SERPINA3, Alpha-1-antichymotrypsin in Macaca mulatta [F6SL79]

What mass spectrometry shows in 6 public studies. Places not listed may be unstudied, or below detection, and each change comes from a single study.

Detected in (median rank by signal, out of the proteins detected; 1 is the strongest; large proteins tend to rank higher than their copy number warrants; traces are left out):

• seminal plasma	rank 19 of 1600 (1 study)
• cerebrospinal fluid	rank 41 of 750 (1 study)
• femoral vein	rank 160 of 3300 (1 study)
• aqueous humor	rank 47 of 170 (1 study)
• carotid artery	rank 250 of 4500 (1 study)
• aortic arch	rank 330 of 4800 (1 study)
• ovary	rank 330 of 4400 (1 study)
• femoral artery	rank 320 of 3500 (1 study)
• uterus	rank 390 of 4800 (1 study)
• facial skin	rank 430 of 3400 (1 study)
• fallopian tube	rank 640 of 6400 (1 study)
• pituitary gland	rank 740 of 7200 (1 study)
• skin of back	rank 640 of 5300 (1 study)
• lung	rank 690 of 6200 (1 study)
• thyroid gland	rank 650 of 5000 (1 study)
• heart	rank 610 of 3300 (1 study)
• liver	rank 970 of 4900 (1 study)
• duodenum	rank 1100 of 5900 (1 study)
• thymus	rank 1200 of 6800 (1 study)
• adrenal gland	rank 1200 of 7100 (1 study)
• stomach	rank 1200 of 6600 (1 study)
• pancreas	rank 1300 of 5300 (1 study)
• kidney	rank 1400 of 5900 (1 study)
• cecum	rank 1600 of 6500 (1 study)
• ileocecum	rank 2000 of 5300 (1 study)
• skeletal muscle	rank 1300 of 2000 (1 study)
• spleen	rank 3200 of 6400 (1 study)
• hypothalamus	rank 3200 of 6100 (1 study)

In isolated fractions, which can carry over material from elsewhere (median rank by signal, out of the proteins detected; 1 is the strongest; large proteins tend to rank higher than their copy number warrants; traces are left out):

• amniotic fluid, depleted of abundant proteins	rank 15 of 1300 (1 study)
• blood plasma, depleted of abundant proteins	rank 37 of 300 (1 study)

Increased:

• rejection ongoing vs surviving non-rejected graft [aqueous humor of rhesus macaques with porcine corneal xenografts]: 4.4-fold (n=5)
• graft rejection vs surviving non-rejected graft [aqueous humor of rhesus macaques with porcine corneal xenografts]: 4.8-fold (n=5)

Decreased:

• gestation day 110 vs day 85 [albumin-depleted amniotic fluid from pregnant rhesus macaques]: 2.1-fold (n=7)
• gestation day 135 vs day 85 [albumin-depleted amniotic fluid from pregnant rhesus macaques]: 2-fold (n=7)